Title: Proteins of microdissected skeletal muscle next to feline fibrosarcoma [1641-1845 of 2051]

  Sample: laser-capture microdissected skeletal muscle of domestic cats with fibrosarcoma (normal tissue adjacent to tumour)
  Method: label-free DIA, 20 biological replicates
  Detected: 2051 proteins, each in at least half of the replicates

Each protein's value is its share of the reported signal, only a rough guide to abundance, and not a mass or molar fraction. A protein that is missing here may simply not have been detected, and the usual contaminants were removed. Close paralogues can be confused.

1641. General vesicular transport factor p115 (USO1) [A0A5F5XV78] [69 ppm]
1642. Abhydrolase domain containing 14B (ABHD14B) [A0A337RXE3] [68 ppm]
1643. Heteroous nuclear ribonucleoprotein U (HNRNPU) [A0A5F5XL16] [68 ppm]
1644. Acetyl-coenzyme A synthetase (ACSS1) [M3WKW5] [68 ppm]
1645. Coronin (CORO1B) [M3W0A0] [68 ppm]
1646. Cytohesin 4 (CYTH4) [A0A5F5XV18] [68 ppm]
1647. Mitochondrial import receptor subunit TOM22 homolog (TOMM22) [M3VZ70] [68 ppm]
1648. cysteine--tRNA ligase (CARS1) [A0A337SE99] [68 ppm]
1649. S-adenosylmethionine synthase (MAT2A) [M3WG37] [68 ppm]
1650. Myosin heavy chain 11 (MYH11) [M3WIG9] [68 ppm]
1651. Phosphatidylinositol transfer protein alpha (PITPNA) [A0A2I2U4A1] [67 ppm]
1652. Serpin family D member 1 (SERPIND1) [M3W543] [67 ppm]
1653. Ubiquitin carboxyl-terminal hydrolase 7 (USP7) [A0A2I2UPP8] [67 ppm]
1654. NEDD8 [M3W4C3] [67 ppm]
1655. Cullin associated and neddylation dissociated 1 (CAND1) [M3X6G0] [67 ppm]
1656. SAP domain containing ribonucleoprotein (SARNP) [A0A2I2UIT2] [67 ppm]
1657. Protein-serine/threonine kinase (PDK1) [M3XE07] [67 ppm]
1658. Eukaryotic translation initiation factor 6 (EIF6) [M3W5W5] [66 ppm]
1659. IST1 homolog (IST1) [A0A2I2UAK7] [66 ppm]
1660. Chitinase domain containing 1 (CHID1) [A0A5F5XP59] [66 ppm]
1661. Actin related protein 3 (ACTR3) [M3WJ03] [66 ppm]
1662. Beta-2-glycoprotein 1 (APOH) [A0A5F5XXP1] [66 ppm]
1663. Transportin 1 (TNPO1) [A0A337S210] [65 ppm]
1664. RAB11 family interacting protein 5 (RAB11FIP5) [A0A337S2P7] [65 ppm]
1665. RuvB-like helicase (RUVBL1) [M3WAA5] [65 ppm]
1666. STIP1 homology and U-box containing protein 1 (STUB1) [M3W9C9] [65 ppm]
1667. Serine/threonine-protein phosphatase (PPP5C) [M3WK86] [65 ppm]
1668. Prostaglandin F2 receptor inhibitor (PTGFRN) [M3VXN4] [65 ppm]
1669. Ferritin light chain (FTL) [Q2MHN1] [64 ppm]
1670. Cortactin (CTTN) [M3W2T5] [64 ppm]
1671. Jupiter microtubule associated homolog 1 (JPT1) [A0A5F5XQI8] [64 ppm]
1672. UBX domain protein 4 (UBXN4) [M3X492] [64 ppm]
1673. Mitochondrial ribosomal protein L18 (MRPL18) [M3VZ90] [64 ppm]
1674. Acyl-CoA synthetase family member 2 (ACSF2) [M3WGR0] [64 ppm]
1675. ATP binding cassette subfamily A member 8 (ABCA8) [A0A2I2U4Z4] [64 ppm]
1676. Basic leucine zipper and W2 domains 1 (BZW1) [A0A5F5Y3A9] [64 ppm]
1677. Glucosidase 2 subunit beta (PRKCSH) [M3W340] [63 ppm]
1678. Ribosomal protein L5 eukaryotic C-terminal domain-containing protein (A0A5F5Y2G3) [63 ppm]
1679. Transmembrane p24 trafficking protein 9 (TMED9) [A0A2I2UFI9] [63 ppm]
1680. Matrin 3 (MATR3) [A0A2I2UY31] [63 ppm]
1681. Cysteine rich protein 2 (CRIP2) [M3VV86] [63 ppm]
1682. Parathymosin (PTMS) [M3W6N9] [62 ppm]
1683. Prostacyclin synthase (PTGIS) [A0A2I2UZL4] [62 ppm]
1684. leucine--tRNA ligase (LARS1) [M3WA40] [62 ppm]
1685. Acetyl-CoA acetyltransferase 2 (ACAT2) [A0A5F5XZX3] [62 ppm]
1686. Apoptosis inhibitor 5 (API5) [M3WVZ5] [62 ppm]
1687. Programmed cell death 6 (PDCD6) [A0A2I2UD44] [62 ppm]
1688. Exportin 1 (XPO1) [M3VYZ8] [62 ppm]
1689. ubiquitinyl hydrolase 1 (USP24) [M3WAA1] [62 ppm]
1690. Phosphoribosyl pyrophosphate synthetase associated protein 1 (PRPSAP1) [M3WV34] [62 ppm]
1691. Prefoldin subunit 3 (VBP1) [M3WX04] [62 ppm]
1692. Interleukin enhancer binding factor 3 (ILF3) [M3W314] [62 ppm]
1693. Talin 1 (TLN1) [M3WHI4] [61 ppm]
1694. Transgelin (TAGLN2) [A0A5F5XQX5] [61 ppm]
1695. AP complex subunit beta (AP2B1) [A0A337SAV0] [61 ppm]
1696. Arsenite-resistance protein 2 (SRRT) [M3W6L9] [61 ppm]
1697. Laminin subunit alpha 4 (LAMA4) [A0A5F5XIU1] [61 ppm]
1698. Cleavage and polyadenylation specificity factor subunit 5 (NUDT21) [M3WA00] [61 ppm]
1699. U5 small nuclear ribonucleoprotein 200 kDa helicase (SNRNP200) [A0A2I2UID1] [61 ppm]
1700. Myosin heavy chain 10 (MYH10) [A0A2I2UK71] [60 ppm]
1701. Angiotensin-converting enzyme (ACE) [A0A2I2UTZ7] [60 ppm]
1702. PDZ domain-containing protein (A0A2I2UM57) [60 ppm]
1703. ISG15 ubiquitin like modifier (ISG15) [A0A2I2UUQ0] [60 ppm]
1704. Actin-related protein 2/3 complex subunit 4 (ARPC4) [M3WSL5] [60 ppm]
1705. Laminin subunit alpha 5 (LAMA5) [A0A5F5Y366] [59 ppm]
1706. ATP binding cassette subfamily F member 2 (ABCF2) [M3WIF1] [59 ppm]
1707. 5'-nucleotidase domain containing 3 (NT5DC3) [M3WP99] [59 ppm]
1708. Methyl-CpG-binding protein 2 (MECP2) [A0A337SG34] [59 ppm]
1709. Uridine phosphorylase 1 (UPP1) [M3WFY7] [59 ppm]
1710. Adiposis regulatory factor (ADIRF) [M3W8Q3] [59 ppm]
1711. Elastin microfibril interfacer 1 (EMILIN1) [M3WZN5] [59 ppm]
1712. Utrophin (UTRN) [M3XFY1] [58 ppm]
1713. Importin 7 (IPO7) [M3XA23] [58 ppm]
1714. Catenin beta 1 (CTNNB1) [M3W0E4] [58 ppm]
1715. Capping actin protein, gelsolin like (CAPG) [M3W087] [58 ppm]
1716. Nicotinate phosphoribosyltransferase (NAPRT) [M3VVW4] [58 ppm]
1717. Sorting nexin-2 (SNX2) [M3WP68] [58 ppm]
1718. Alpha-amylase (AMY2B) [M3X5H0] [58 ppm]
1719. Endoplasmic reticulum resident protein 29 (ERP29) [M3X8E4] [58 ppm]
1720. Metadherin (MTDH) [M3X121] [58 ppm]
1721. Emerin (EMD) [M3WF13] [58 ppm]
1722. Osteoclast stimulating factor 1 (OSTF1) [M3WZ14] [58 ppm]
1723. NIMA related kinase 9 (NEK9) [M3X789] [57 ppm]
1724. Rho-associated protein kinase 2 (ROCK2) [A0A5F5XWX0] [57 ppm]
1725. Proline rich coiled-coil 2A (PRRC2A) [A0A2I2V2J6] [57 ppm]
1726. Kinectin 1 (KTN1) [M3XBS6] [57 ppm]
1727. Small nuclear ribonucleoprotein-associated protein (SNRPN) [M3WVH9] [56 ppm]
1728. Angiotensinogen (AGT) [M3X6U7] [56 ppm]
1729. GCN1 activator of EIF2AK4 (GCN1) [A0A337SQD2] [56 ppm]
1730. Signal transducer and activator of transcription (STAT5A) [A0A5F5XMQ8] [56 ppm]
1731. 14-3-3 protein theta (YWHAQ) [A0A5F5XZJ4] [56 ppm]
1732. RAN binding protein 2 (RANBP2) [A0A2I2UZY4] [56 ppm]
1733. Cysteine and glycine rich protein 1 (CSRP1) [M3VUS1] [56 ppm]
1734. UMP-CMP kinase (CMPK1) [A0A5F5XJP2] [56 ppm]
1735. Kinesin light chain (KLC1) [A0A2I2UNB2] [56 ppm]
1736. UPF1 RNA helicase and ATPase (UPF1) [A0A5F5XXY1] [55 ppm]
1737. Tropomyosin 4 (TPM4) [M3WAL8] [55 ppm]
1738. Protein transport protein SEC23 (SEC23A) [M3WPR4] [55 ppm]
1739. Wiskott-Aldrich syndrome protein family member (WASF2) [M3W8J1] [55 ppm]
1740. LIM domain containing preferred translocation partner in lipoma (LPP) [M3W6J3] [55 ppm]
1741. KH-type splicing regulatory protein (KHSRP) [A0A5F5XRX8] [55 ppm]
1742. VLIG-type G domain-containing protein (A0A2I2V0B0) [54 ppm]
1743. ER membrane protein complex subunit 4 (EMC4) [M3VX67] [54 ppm]
1744. Family with sequence similarity 120A (FAM120A) [A0A337SK28] [54 ppm]
1745. Annexin (ANXA1) [A0A5F5Y3Q2] [54 ppm]
1746. Adenosine kinase (ADK) [A0A2I2U6N3] [54 ppm]
1747. Golgi reassembly stacking protein 2 (GORASP2) [M3WQ88] [54 ppm]
1748. peptidylprolyl isomerase (FKBP4) [A0A2I2UD15] [54 ppm]
1749. Nuclear mitotic apparatus protein 1 (NUMA1) [A0A5F5Y212] [54 ppm]
1750. VPS26, retromer complex component A (VPS26A) [M3XEG2] [54 ppm]
1751. TBC1 domain family member 4 (TBC1D4) [M3WNN2] [53 ppm]
1752. Sulfotransferase (LOC101088902) [A0A2I2UVG5] [53 ppm]
1753. Large proline-rich protein BAG6 (BAG6) [M3W2A9] [53 ppm]
1754. Sushi domain-containing protein (A0A337S3R0) [53 ppm]
1755. ATP-binding cassette sub-family B member 6 (ABCB6) [M3WEQ8] [53 ppm]
1756. Dipeptidyl peptidase 7 (DPP7) [A0A5F5XVS8] [53 ppm]
1757. Complement C7 (C7) [M3XAV7] [53 ppm]
1758. Anaphylatoxin-like domain-containing protein (A0A5F5XKA4) [53 ppm]
1759. glutaminase (GLS) [A0A2I2UQB3] [53 ppm]
1760. 26S proteasome non-ATPase regulatory subunit 5 (PSMD5) [M3VWE7] [53 ppm]
1761. RB binding protein 4, chromatin remodeling factor (RBBP4) [M3WS50] [52 ppm]
1762. Fibronectin (FN1) [M3WB06] [52 ppm]
1763. Nuclear pore complex protein Nup93 (NUP93) [A0A337SK83] [52 ppm]
1764. Heteroous nuclear ribonucleoprotein R (HNRNPR) [A0A2I2UFR7] [52 ppm]
1765. Replication protein A subunit (RPA1) [M3W5N4] [52 ppm]
1766. Nexilin F-actin binding protein (NEXN) [A0A2I2UTY5] [52 ppm]
1767. Protein S100 (S100A6) [A0A2I2URR0] [52 ppm]
1768. RRM domain-containing protein (HNRNPA1) [M3X7W8] [51 ppm]
1769. 4-aminobutyrate aminotransferase, mitochondrial (ABAT) [A0A337RYE3] [51 ppm]
1770. BolA family member 2 (BOLA2B) [M3VVI5] [51 ppm]
1771. G1 to S phase transition 1 (GSPT1) [M3WSR8] [51 ppm]
1772. Caveolae associated protein 2 (CAVIN2) [M3XCQ8] [51 ppm]
1773. LUC7 like 3 pre-mRNA splicing factor (LUC7L3) [M3WGR7] [51 ppm]
1774. Endoribonuclease LACTB2 (LACTB2) [M3WKS1] [51 ppm]
1775. Catechol-O-methyltransferase (COMT) [A0A5F5XC40] [51 ppm]
1776. H1.10 linker histone (H1-10) [A0A337SE26] [51 ppm]
1777. Canopy FGF signaling regulator 2 (CNPY2) [M3WG69] [51 ppm]
1778. SEC23 interacting protein (SEC23IP) [M3WLK6] [50 ppm]
1779. Eukaryotic translation initiation factor 2 subunit beta (EIF2S2) [M3WX80] [50 ppm]
1780. Probable ATP-dependent RNA helicase DDX5 (DDX5) [A0A337SAE1] [50 ppm]
1781. Reticulocalbin 2 (RCN2) [A0A337SFQ9] [50 ppm]
1782. Ceruloplasmin (CP) [A0A5F5XKC4] [50 ppm]
1783. Argininosuccinate lyase (ASL) [M3W6S1] [50 ppm]
1784. Cytosolic iron-sulfur assembly component 2A (CIAO2A) [A0A2I2UE61] [50 ppm]
1785. Transketolase (TKT) [M3X757] [49 ppm]
1786. Heterochromatin protein 1 binding protein 3 (HP1BP3) [M3VVF3] [49 ppm]
1787. U1 small nuclear ribonucleoprotein 70 kDa (SNRNP70) [A0A337S6L0] [49 ppm]
1788. LSM7 homolog, U6 small nuclear RNA and mRNA degradation associated (LSM7) [M3W0C9] [49 ppm]
1789. Hydroxysteroid 17-beta dehydrogenase 12 (HSD17B12) [A0A5F5Y1G6] [49 ppm]
1790. 6-phosphogluconolactonase (PGLS) [M3X5A5] [48 ppm]
1791. Vacuolar protein sorting-associated protein 51 homolog (VPS51) [A0A5F5Y4W0] [48 ppm]
1792. phosphoribosylformylglycinamidine synthase (PFAS) [M3VX22] [48 ppm]
1793. Nucleobindin 1 (NUCB1) [M3W064] [48 ppm]
1794. WASH complex subunit 4 (WASHC4) [A0A5F5Y027] [48 ppm]
1795. TNF receptor associated protein 1 (TRAP1) [A0A5F5XT23] [48 ppm]
1796. Carbamoyl-phosphate synthetase 2, aspartate transcarbamylase, and dihydroorotase (CAD) [M3WM12] [48 ppm]
1797. Calponin (CNN3) [A0A5F5XE95] [48 ppm]
1798. MAGE family member D2 (MAGED2) [M3WTM2] [48 ppm]
1799. CDV3 homolog (CDV3) [A0A337ST10] [48 ppm]
1800. Serine/threonine-protein kinase mTOR (MTOR) [M3VU05] [48 ppm]
1801. Serpin family B member 1 (SERPINB1) [M3WA16] [47 ppm]
1802. Trafficking protein particle complex subunit (TRAPPC3) [M3WZM9] [47 ppm]
1803. Splicing factor proline and glutamine rich (SFPQ) [A0A337SJM7] [47 ppm]
1804. CDK5 regulatory subunit associated protein 3 (CDK5RAP3) [M3WBA5] [47 ppm]
1805. X-prolyl aminopeptidase 1 (XPNPEP1) [M3W0H6] [47 ppm]
1806. SEC24 homolog B, COPII coat complex component (SEC24B) [M3VU16] [47 ppm]
1807. LDL receptor related protein associated protein 1 (LRPAP1) [A0A5F5Y4L2] [47 ppm]
1808. Serine hydroxymethyltransferase (SHMT2) [A0A5F5Y0I6] [47 ppm]
1809. Mitochondrial proton/calcium exchanger protein (LETM1) [M3WDL1] [47 ppm]
1810. Progesterone receptor membrane component 1 (PGRMC1) [M3WUA3] [47 ppm]
1811. Phosphatidylinositol binding clathrin assembly protein (PICALM) [A0A337SB84] [47 ppm]
1812. Pentraxin family member (CRP) [A0A5F5XWB9] [47 ppm]
1813. dolichyl-diphosphooligosaccharide--protein glycotransferase (STT3A) [A0A5F5XHD6] [46 ppm]
1814. RAB2B, member RAS onco family (RAB2B) [M3W8A2] [46 ppm]
1815. RRM domain-containing protein (A0A2I2UJE2) [46 ppm]
1816. glutathione transferase (GSTA4) [A0A2I2URN5] [46 ppm]
1817. Coatomer subunit beta' (COPB2) [M3VWP9] [46 ppm]
1818. Vacuolar proton pump subunit B (ATP6V1B2) [A0A2I2V4V3] [45 ppm]
1819. Regulation of nuclear pre-mRNA domain-containing protein (RPRD1B) [M3X7W3] [45 ppm]
1820. vesicle-fusing ATPase (VPS4B) [M3WXF7] [45 ppm]
1821. Carnosine dipeptidase 2 (CNDP2) [M3W9A2] [45 ppm]
1822. Heteroous nuclear ribonucleoprotein U like 2 (HNRNPUL2) [M3WLA8] [45 ppm]
1823. AP-2 complex subunit alpha (AP2A2) [A0A2I2U7G4] [45 ppm]
1824. MYB binding protein 1a (MYBBP1A) [M3VY74] [45 ppm]
1825. Peptidyl-prolyl cis-trans isomerase (PPIH) [G3XEW8] [44 ppm]
1826. Heat shock protein 90 beta family member 1 (HSP90B1) [A0A5F5XWD4] [44 ppm]
1827. Peptidase, mitochondrial processing subunit alpha (PMPCA) [M3W7C3] [44 ppm]
1828. Serine/threonine-protein phosphatase 2A 56 kDa regulatory subunit (PPP2R5E) [M3WK80] [44 ppm]
1829. Complement factor I (CFI) [A0A2I2U350] [44 ppm]
1830. Stomatin like 2 (STOML2) [A0A5F5XVS3] [44 ppm]
1831. Serpin family G member 1 (SERPING1) [A0A5F5Y090] [44 ppm]
1832. N-myc downstream regulated 1 (NDRG1) [M3VZX9] [44 ppm]
1833. ELAV-like protein (ELAVL1) [A0A2I2U6H1] [43 ppm]
1834. Ubiquitin like modifier activating enzyme 6 (UBA6) [A0A5F5Y1P4] [43 ppm]
1835. Purine nucleoside phosphorylase (PNP) [M3W6S5] [43 ppm]
1836. Pyridoxal dependent decarboxylase domain containing 1 (PDXDC1) [A0A337S516] [43 ppm]
1837. UV excision repair protein RAD23 (RAD23A) [M3X1H1] [43 ppm]
1838. Microtubule associated protein RP/EB family member 1 (MAPRE1) [M3W8C8] [43 ppm]
1839. Insulin like growth factor binding protein acid labile subunit (IGFALS) [A0A337SDJ8] [43 ppm]
1840. Sphingolipid transporter 1 (putative) (SPNS1) [A0A5F5XVC8] [43 ppm]
1841. Sorting nexin-1 (SNX1) [M3W1Q3] [42 ppm]
1842. Coatomer subunit beta (COPB1) [M3WF04] [42 ppm]
1843. CD9 antigen (CD9) [P40239] [42 ppm]
1844. Collagen type XI alpha 2 chain (COL11A2) [A0A2I2U207] [42 ppm]
1845. AP-2 complex subunit alpha (AP2A1) [M3W262] [42 ppm]